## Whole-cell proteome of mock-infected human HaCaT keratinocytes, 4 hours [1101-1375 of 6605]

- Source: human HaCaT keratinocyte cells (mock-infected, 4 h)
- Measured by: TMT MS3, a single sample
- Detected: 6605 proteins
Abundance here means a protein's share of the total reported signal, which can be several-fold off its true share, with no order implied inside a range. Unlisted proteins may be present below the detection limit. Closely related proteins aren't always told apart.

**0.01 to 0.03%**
Gene	Protein id	Protein name
ADNP	Q9H2P0	Activity-dependent neuroprotector homeobox protein
AFG3L2	Q9Y4W6	Mitochondrial inner membrane m-AAA protease component AFG3L2
AGRN	O00468	Agrin
AHCYL2	Q96HN2	Adenosylhomocysteinase 3
AK4	P27144	Adenylate kinase 4, mitochondrial
ALDH3A2	P51648	Aldehyde dehydrogenase family 3 member A2
ALDH4A1	P30038	Delta-1-pyrroline-5-carboxylate dehydrogenase, mitochondrial
ALDH7A1	P49419	Alpha-aminoadipic semialdehyde dehydrogenase
ANXA4	P09525	Annexin A4
AP1G1	O43747	AP-1 complex subunit gamma-1
AP2S1	P53680	AP-2 complex subunit sigma
ARF6	P62330	ADP-ribosylation factor 6
ARPC1B	O15143	Actin-related protein 2/3 complex subunit 1B
ARPC3	O15145	Actin-related protein 2/3 complex subunit 3
ASNS	P08243	Asparagine synthetase [glutamine-hydrolyzing]
ASPH	Q12797	Aspartyl/asparaginyl beta-hydroxylase
ATP1B3	P54709	Sodium/potassium-transporting ATPase subunit beta-3
ATP5PB	P24539	ATP synthase peripheral stalk subunit b, mitochondrial
ATP5PD	O75947	ATP synthase peripheral stalk subunit d, mitochondrial
ATP6V1C1	P21283	V-type proton ATPase subunit C 1
ATP6V1E1	P36543	V-type proton ATPase subunit E 1
BAIAP2L1	Q9UHR4	BAR/IMD domain-containing adapter protein 2-like 1
BCAR1	P56945	Breast cancer anti-estrogen resistance protein 1
BCAS2	O75934	Pre-mRNA-splicing factor SPF27
BCL2L2	Q92843	Bcl-2-like protein 2
C8orf33	Q9H7E9	UPF0488 protein C8orf33
CAVIN3	Q969G5	Caveolae-associated protein 3
CC2D1A	Q6P1N0	Coiled-coil and C2 domain-containing protein 1A
CCNB1	P14635	G2/mitotic-specific cyclin-B1
CDC20	Q12834	Cell division cycle protein 20 homolog
CDC27	P30260	Cell division cycle protein 27 homolog
CDC42BPB	Q9Y5S2	Serine/threonine-protein kinase MRCK beta
CEBPZ	Q03701	CCAAT/enhancer-binding protein zeta
CEP170	Q5SW79	Centrosomal protein of 170 kDa
CEP350	Q5VT06	Centrosome-associated protein 350
CHAMP1	Q96JM3	Chromosome alignment-maintaining phosphoprotein 1
CHMP1A	Q9HD42	Charged multivesicular body protein 1a
CHMP2B	Q9UQN3	Charged multivesicular body protein 2b
CHTOP	Q9Y3Y2	Chromatin target of PRMT1 protein
CIRBP	Q14011	Cold-inducible RNA-binding protein
CLIC4	Q9Y696	Chloride intracellular channel protein 4
CLIP2	Q9UDT6	CAP-Gly domain-containing linker protein 2
CNP	P09543	2',3'-cyclic-nucleotide 3'-phosphodiesterase
COG3	Q96JB2	Conserved oligomeric Golgi complex subunit 3
COG4	Q9H9E3	Conserved oligomeric Golgi complex subunit 4
CPSF1	Q10570	Cleavage and polyadenylation specificity factor subunit 1
CPSF2	Q9P2I0	Cleavage and polyadenylation specificity factor subunit 2
CSNK2B	P67870	Casein kinase II subunit beta
CTNNB1	P35222	Catenin beta-1
CTPS1	P17812	CTP synthase 1
CWF19L2	Q2TBE0	CWF19-like protein 2
DDAH1	O94760	N(G),N(G)-dimethylarginine dimethylaminohydrolase 1
DDX20	Q9UHI6	Probable ATP-dependent RNA helicase DDX20
DDX50	Q9BQ39	ATP-dependent RNA helicase DDX50
DDX6	P26196	Probable ATP-dependent RNA helicase DDX6
DHX29	Q7Z478	ATP-dependent RNA helicase DHX29
DHX36	Q9H2U1	ATP-dependent DNA/RNA helicase DHX36
DIAPH3	Q9NSV4	Protein diaphanous homolog 3
DLG1	Q12959	Disks large homolog 1
DLG5	Q8TDM6	Disks large homolog 5
DNAJB11	Q9UBS4	DnaJ homolog subfamily B member 11
DNAJC2	Q99543	DnaJ homolog subfamily C member 2
DNAJC3	Q13217	DnaJ homolog subfamily C member 3
DNMBP	Q6XZF7	Dynamin-binding protein
DOCK7	Q96N67	Dedicator of cytokinesis protein 7
DYNLL1	P63167	Dynein light chain 1, cytoplasmic
EDF1	O60869	Endothelial differentiation-related factor 1
EIF2B1	Q14232	Translation initiation factor eIF2B subunit alpha
EIF3F	O00303	Eukaryotic translation initiation factor 3 subunit F
ENSA	O43768	Alpha-endosulfine
ERCC6L	Q2NKX8	DNA excision repair protein ERCC-6-like
ERO1A	Q96HE7	ERO1-like protein alpha
ERP29	P30040	Endoplasmic reticulum resident protein 29
EXOC4	Q96A65	Exocyst complex component 4
EXOC7	Q9UPT5	Exocyst complex component 7
FAM83B	Q5T0W9	Protein FAM83B
FARSA	Q9Y285	Phenylalanine--tRNA ligase alpha subunit
FBL	P22087	rRNA 2'-O-methyltransferase fibrillarin
FECH	P22830	Ferrochelatase, mitochondrial
FRG1	Q14331	Protein FRG1
FUS	P35637	RNA-binding protein FUS
GATAD2B	Q8WXI9	Transcriptional repressor p66-beta
GBF1	Q92538	Golgi-specific brefeldin A-resistance guanine nucleotide exchange factor 1
GCLM	P48507	Glutamate--cysteine ligase regulatory subunit
GGCT	O75223	Gamma-glutamylcyclotransferase
GLO1	Q04760	Lactoylglutathione lyase
GOLGA2	Q08379	Golgin subfamily A member 2
GORASP2	Q9H8Y8	Golgi reassembly-stacking protein 2
GPATCH4	Q5T3I0	G patch domain-containing protein 4
GPS1	Q13098	COP9 signalosome complex subunit 1
H3C1	P68431	Histone H3.1
HARS1	P12081	Histidine--tRNA ligase, cytoplasmic
HBS1L	Q9Y450	HBS1-like protein
HDAC1	Q13547	Histone deacetylase 1
HEATR3	Q7Z4Q2	HEAT repeat-containing protein 3
HIBADH	P31937	3-hydroxyisobutyrate dehydrogenase, mitochondrial
HIP1R	O75146	Huntingtin-interacting protein 1-related protein
HMGCS1	Q01581	Hydroxymethylglutaryl-CoA synthase, cytoplasmic
HMMR	O75330	Hyaluronan mediated motility receptor
HPRT1	P00492	Hypoxanthine-guanine phosphoribosyltransferase
IDH3A	P50213	Isocitrate dehydrogenase [NAD] subunit alpha, mitochondrial
IDH3B	O43837	Isocitrate dehydrogenase [NAD] subunit beta, mitochondrial
IK	Q13123	Protein Red
INPP4B	O15327	Inositol polyphosphate 4-phosphatase type II
ISG20L2	Q9H9L3	Interferon-stimulated 20 kDa exonuclease-like 2
ITGA2	P17301	Integrin alpha-2
ITGAV	P06756	Integrin alpha-V
KDM2A	Q9Y2K7	Lysine-specific demethylase 2A
KIAA1671	Q9BY89	Uncharacterized protein KIAA1671
KIF13B	Q9NQT8	Kinesin-like protein KIF13B
KIF20B	Q96Q89	Kinesin-like protein KIF20B
KLC2	Q9H0B6	Kinesin light chain 2
KNTC1	P50748	Kinetochore-associated protein 1
KPNA1	P52294	Importin subunit alpha-5
LAMC1	P11047	Laminin subunit gamma-1
LARP4	Q71RC2	La-related protein 4
LIG3	P49916	DNA ligase 3
LRBA	P50851	Lipopolysaccharide-responsive and beige-like anchor protein
LRRC40	Q9H9A6	Leucine-rich repeat-containing protein 40
LYAR	Q9NX58	Cell growth-regulating nucleolar protein
MAP2K3	P46734	Dual specificity mitogen-activated protein kinase kinase 3
MARS1	P56192	Methionine--tRNA ligase, cytoplasmic
MBD2	Q9UBB5	Methyl-CpG-binding domain protein 2
MCMBP	Q9BTE3	Mini-chromosome maintenance complex-binding protein
ME2	P23368	NAD-dependent malic enzyme, mitochondrial
MED12	Q93074	Mediator of RNA polymerase II transcription subunit 12
MFAP1	P55081	Microfibrillar-associated protein 1
MLEC	Q14165	Malectin
MTA1	Q13330	Metastasis-associated protein MTA1
MTCL2	O94964	Microtubule cross-linking factor 2
MTHFD1L	Q6UB35	Monofunctional C1-tetrahydrofolate synthase, mitochondrial
MYL6B	P14649	Myosin light chain 6B
MYO1D	O94832	Unconventional myosin-Id
MYO5B	Q9ULV0	Unconventional myosin-Vb
NAA25	Q14CX7	N-alpha-acetyltransferase 25, NatB auxiliary subunit
NAPG	Q99747	Gamma-soluble NSF attachment protein
NCAPH	Q15003	Condensin complex subunit 2
NEDD8	Q15843	Ubiquitin-like protein NEDD8
NEK9	Q8TD19	Serine/threonine-protein kinase Nek9
NEMF	O60524	Ribosome quality control complex subunit NEMF
NHERF1	O14745	Na(+)/H(+) exchange regulatory cofactor NHE-RF1
NHSL3	Q9P206	NHS-like protein 3
NIFK	Q9BYG3	MKI67 FHA domain-interacting nucleolar phosphoprotein
NOL11	Q9H8H0	Nucleolar protein 11
NOP14	P78316	Nucleolar protein 14
NOSIP	Q9Y314	Nitric oxide synthase-interacting protein
NPTN	Q9Y639	Neuroplastin
NT5C3A	Q9H0P0	Cytosolic 5'-nucleotidase 3A
NUCB1	Q02818	Nucleobindin-1
NUDT5	Q9UKK9	ADP-sugar pyrophosphatase
NUFIP2	Q7Z417	FMR1-interacting protein NUFIP2
NUP188	Q5SRE5	Nucleoporin NUP188
NUP88	Q99567	Nuclear pore complex protein Nup88
NXF1	Q9UBU9	Nuclear RNA export factor 1
OGFOD1	Q8N543	Prolyl 3-hydroxylase OGFOD1
OSBP	P22059	Oxysterol-binding protein 1
P4HA1	P13674	Prolyl 4-hydroxylase subunit alpha-1
PAF1	Q8N7H5	RNA polymerase II-associated factor 1 homolog
PBRM1	Q86U86	Protein polybromo-1
PCK2	Q16822	Phosphoenolpyruvate carboxykinase [GTP], mitochondrial
PEBP1	P30086	Phosphatidylethanolamine-binding protein 1
PFAS	O15067	Phosphoribosylformylglycinamidine synthase
PICALM	Q13492	Phosphatidylinositol-binding clathrin assembly protein
PIK3C2A	O00443	Phosphatidylinositol 4-phosphate 3-kinase C2 domain-containing subunit alpha
PKN2	Q16513	Serine/threonine-protein kinase N2
PLXNB2	O15031	Plexin-B2
PML	P29590	Protein PML
PMM2	O15305	Phosphomannomutase 2
PMPCA	Q10713	Mitochondrial-processing peptidase subunit alpha
POLDIP3	Q9BY77	Polymerase delta-interacting protein 3
POLE	Q07864	DNA polymerase epsilon catalytic subunit A
POLR1C	O15160	DNA-directed RNA polymerases I and III subunit RPAC1
POP1	Q99575	Ribonucleases P/MRP protein subunit POP1
PPFIBP1	Q86W92	Liprin-beta-1
PPID	Q08752	Peptidyl-prolyl cis-trans isomerase D
PPP2R1B	P30154	Serine/threonine-protein phosphatase 2A 65 kDa regulatory subunit A beta isoform
PPP5C	P53041	Serine/threonine-protein phosphatase 5
PPP6R3	Q5H9R7	Serine/threonine-protein phosphatase 6 regulatory subunit 3
PSIP1	O75475	PC4 and SFRS1-interacting protein
PSMB1	P20618	Proteasome subunit beta type-1
PSMD13	Q9UNM6	26S proteasome non-ATPase regulatory subunit 13
PSMD3	O43242	26S proteasome non-ATPase regulatory subunit 3
PSMD4	P55036	26S proteasome non-ATPase regulatory subunit 4
PSMD7	P51665	26S proteasome non-ATPase regulatory subunit 7
PTCD3	Q96EY7	Small ribosomal subunit protein mS39
PTGES3	Q15185	Prostaglandin E synthase 3
PTK2	Q05397	Focal adhesion kinase 1
PUS7	Q96PZ0	Pseudouridylate synthase 7 homolog
PXN	P49023	Paxillin
RAB14	P61106	Ras-related protein Rab-14
RAB5C	P51148	Ras-related protein Rab-5C
RABL6	Q3YEC7	Rab-like protein 6
RAC1	P63000	Ras-related C3 botulinum toxin substrate 1
RAE1	P78406	mRNA export factor RAE1
RAI1	Q7Z5J4	Retinoic acid-induced protein 1
RBM15	Q96T37	RNA-binding protein 15
RBM39	Q14498	RNA-binding protein 39
RBM4	Q9BWF3	RNA-binding protein 4
RMDN1	Q96DB5	Regulator of microtubule dynamics protein 1
RPA1	P27694	Replication protein A 70 kDa DNA-binding subunit
RPL22	P35268	Large ribosomal subunit protein eL22
RPN2	P04844	Dolichyl-diphosphooligosaccharide--protein glycosyltransferase subunit 2
RPRD2	Q5VT52	Regulation of nuclear pre-mRNA domain-containing protein 2
RPS15A	P62244	Small ribosomal subunit protein uS8
RPS23	P62266	Small ribosomal subunit protein uS12
RPS4Y2	Q8TD47	Small ribosomal subunit protein eS4, Y isoform 2
RPS6KA4	O75676	Ribosomal protein S6 kinase alpha-4
RPS8	P62241	Small ribosomal subunit protein eS8
RRM2	P31350	Ribonucleoside-diphosphate reductase subunit M2
RRP1	P56182	Ribosomal RNA processing protein 1 homolog A
RRP1B	Q14684	Ribosomal RNA processing protein 1 homolog B
RTF1	Q92541	RNA polymerase-associated protein RTF1 homolog
RTRAF	Q9Y224	RNA transcription, translation and transport factor protein
SART3	Q15020	Spliceosome associated factor 3, U4/U6 recycling protein
SBDS	Q9Y3A5	Ribosome maturation protein SBDS
SBNO1	A3KN83	Protein strawberry notch homolog 1
SDHA	P31040	Succinate dehydrogenase [ubiquinone] flavoprotein subunit, mitochondrial
SEC23B	Q15437	Protein transport protein Sec23B
SEPTIN7	Q16181	Septin-7
SGTA	O43765	Small glutamine-rich tetratricopeptide repeat-containing protein alpha
SLC25A3	Q00325	Solute carrier family 25 member 3
SLC4A1AP	Q9BWU0	Kanadaptin
SLFN5	Q08AF3	Schlafen family member 5
SMARCC1	Q92922	SWI/SNF complex subunit SMARCC1
SMG1	Q96Q15	Serine/threonine-protein kinase SMG1
SMNDC1	O75940	Survival of motor neuron-related-splicing factor 30
SMS	P52788	Spermine synthase
SNAP29	O95721	Synaptosomal-associated protein 29
SORD	Q00796	Sorbitol dehydrogenase
SPEN	Q96T58	Msx2-interacting protein
SRCAP	Q6ZRS2	Helicase SRCAP
SRM	P19623	Spermidine synthase
SRP9	P49458	Signal recognition particle 9 kDa protein
SRRM1	Q8IYB3	Serine/arginine repetitive matrix protein 1
STAG2	Q8N3U4	Cohesin subunit SA-2
STK3	Q13188	Serine/threonine-protein kinase 3
STXBP2	Q15833	Syntaxin-binding protein 2
STXBP3	O00186	Syntaxin-binding protein 3
SUB1	P53999	Activated RNA polymerase II transcriptional coactivator p15
SUCLG2	Q96I99	Succinate--CoA ligase [GDP-forming] subunit beta, mitochondrial
SUPV3L1	Q8IYB8	ATP-dependent RNA helicase SUPV3L1, mitochondrial
TCF20	Q9UGU0	Transcription factor 20
TGOLN2	O43493	Trans-Golgi network integral membrane protein 2
TLN2	Q9Y4G6	Talin-2
TNS4	Q8IZW8	Tensin-4
TOR1AIP1	Q5JTV8	Torsin-1A-interacting protein 1
TRIP12	Q14669	E3 ubiquitin-protein ligase TRIP12
TRRAP	Q9Y4A5	Transformation/transcription domain-associated protein
TWF1	Q12792	Twinfilin-1
TXLNA	P40222	Alpha-taxilin
TXNDC12	O95881	Thioredoxin domain-containing protein 12
UBE2I	P63279	SUMO-conjugating enzyme UBC9
UCHL5	Q9Y5K5	Ubiquitin carboxyl-terminal hydrolase isozyme L5
UFD1	Q92890	Ubiquitin recognition factor in ER-associated degradation protein 1
UFL1	O94874	E3 UFM1-protein ligase 1
UHRF1	Q96T88	E3 ubiquitin-protein ligase UHRF1
UPF2	Q9HAU5	Regulator of nonsense transcripts 2
UQCRC1	P31930	Cytochrome b-c1 complex subunit 1, mitochondrial
USO1	O60763	General vesicular transport factor p115
USP15	Q9Y4E8	Ubiquitin carboxyl-terminal hydrolase 15
USP24	Q9UPU5	Ubiquitin carboxyl-terminal hydrolase 24
UTP4	Q969X6	U3 small nucleolar RNA-associated protein 4 homolog
UTP6	Q9NYH9	U3 small nucleolar RNA-associated protein 6 homolog
VPS13C	Q709C8	Intermembrane lipid transfer protein VPS13C
VSNL1	P62760	Visinin-like protein 1
WASF2	Q9Y6W5	Actin-binding protein WASF2
WASHC2A	Q641Q2	WASH complex subunit 2A
WIZ	O95785	Protein Wiz
YBX3	P16989	Y-box-binding protein 3
YLPM1	P49750	YLP motif-containing protein 1
ZC3H4	Q9UPT8	Zinc finger CCCH domain-containing protein 4
ZC3HAV1	Q7Z2W4	Zinc finger CCCH-type antiviral protein 1
ZNF207	O43670	BUB3-interacting and GLEBS motif-containing protein ZNF207
ZNFX1	Q9P2E3	NFX1-type zinc finger-containing protein 1
ZW10	O43264	Centromere/kinetochore protein zw10 homolog